# Leucyl-Aspartate

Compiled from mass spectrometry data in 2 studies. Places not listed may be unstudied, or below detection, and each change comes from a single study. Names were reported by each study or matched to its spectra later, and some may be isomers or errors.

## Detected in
- HT-1080 cells (Homo sapiens)	1 study
- cecal microbiota (microbial community)	1 study

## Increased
- cystine deprivation vs complete medium [human HT1080 fibrosarcoma cells]: 18× (n=3)